# HSPA8 – Uncharacterized protein, Sus scrofa

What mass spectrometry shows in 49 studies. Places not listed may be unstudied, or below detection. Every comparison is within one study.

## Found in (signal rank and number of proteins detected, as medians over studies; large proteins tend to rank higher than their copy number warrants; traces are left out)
- IPEC-J2 cells (Sus scrofa with Salmonella enterica) | #2 of 2100 (1 study)
- IPEC-J2 cells | #2 of 2000 (1 study)
- cerebral cortex | #13 of 4600 (1 study)
- caudate nucleus | #19 of 5100 (1 study)
- jejunum (Sus scrofa domesticus with Porcine epidemic diarrhea virus) | #10 of 1300 (1 study)
- pancreatic ductal organoids | #26 of 8300 (1 study)
- endometrium | #21 of 5100 (1 study)
- duodenum | #18 of 3500 (1 study)
- granulosa cells | #18 of 3100 (1 study)
- jejunum | #12 of 1300 (1 study)
- ileum | #21 of 3300 (1 study)
- distal colon | #21 of 3200 (1 study)
- jejunum | #22 of 3500 (1 study)
- left atrium | #29 of 5200 (1 study)
- right atrium | #29 of 5200 (1 study)
- left ventricle | #33 of 5000 (1 study)
- lung | #32 of 4200 (2 studies, 31 to 32)
- right ventricle | #35 of 5000 (1 study)
- anterior pituitary cells | #46 of 6400 (1 study)
- cecum | #36 of 3500 (1 study)
- airway leukocytes | #30 of 2400 (1 study)
- proximal colon | #37 of 3500 (1 study)
- lung lower lobe | #47 of 3200 (1 study)
- lung upper lobe | #46 of 2900 (1 study)
- stomach pylorus | #47 of 3000 (1 study)
- longissimus dorsi muscle | #65 of 5100 (1 study)
- kidney | #54 of 3300 (1 study)
- pancreas | #84 of 6500 (2 studies, 41 to 130)
- liver | #72 of 3700 (2 studies, 30 to 120)
- small intestine submucosa | #44 of 1300 (1 study)
- stomach fundus | #64 of 2400 (1 study)
- oocytes | #56 of 1700 (1 study)
- breast | #63 of 2200 (1 study)
- fermented sausage (Sus scrofa with Lactococcus lactis) | #60 of 1900 (1 study)
- vocal fold | #55 of 1600 (1 study)
- skeletal muscle | #62 of 1900 (2 studies, 60 to 64)
- heart left ventricle | #97 of 2400 (2 studies, 59 to 140)
- heart | #96 of 2400 (1 study)
- heart | #84 of 1400 (1 study)
- skeletal muscle | #87 of 780 (1 study)
- glomerulus | #120 of 1400 (1 study)
- artery | #160 of 2100 (1 study)
- feces (microbial community with Sus scrofa domesticus) | #46 of 160 (1 study)
- lung | #210 of 2800 (2 studies, 100 to 330)
- articular cartilage | #97 of 520 (1 study)
- blood plasma | #290 of 1000 (1 study)
- bladder urothelium | #220 of 490 (1 study)
- sperm | #470 of 1700 (1 study)
- sperm | #610 of 1500 (2 studies, 550 to 680)
- cerebrospinal fluid | #440 of 740 (1 study)

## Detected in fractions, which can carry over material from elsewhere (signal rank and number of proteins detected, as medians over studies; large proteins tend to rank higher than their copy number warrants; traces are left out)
- oviductal fluid, extracellular vesicles | #6 of 180 (1 study)
- gastric parietal cells, stimulation-associated vesicles | #32 of 2400 (1 study)
- kidney, cytosol | #32 of 1600 (1 study)
- gastric parietal cells, tubulovesicles | #42 of 2400 (1 study)
- liver, microsomes | #43 of 1800 (1 study)
- liver, cytosol | #39 of 1300 (1 study)
- milk, extracellular vesicles | #27 of 280 (1 study)
- artery, decellularized extracellular matrix | #110 of 2400 (1 study)
- liver, microsomes | #96 of 1600 (1 study)
- seminal plasma, extracellular vesicles | #96 of 1500 (4 studies, 73 to 130)
- breast, decellularized extracellular matrix | #110 of 1300 (1 study)
- small intestine, extracellular matrix | #190 of 700 (1 study)
- stomach, decellularized extracellular matrix | #200 of 660 (1 study)

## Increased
- abdominal sepsis with early APRV vs sham laparotomy — blood plasma of female Yorkshire pigs depleted of abundant proteins, 36 h into the experiment — 2.2-fold (n=4)
- 6 months vs 0 months old, large-body Lijiang pigs — longissimus dorsi muscle of large-body Lijiang pigs — 2.3-fold (n=3)
- 6 months vs 0 months old, small-body Lijiang pigs — longissimus dorsi muscle of small-body Lijiang pigs — 2-fold (n=3)

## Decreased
- decellularized vs native tissue — decellularized extracellular matrix from pig vocal fold vs native vocal fold tissue of pig — 3.7-fold (n=6)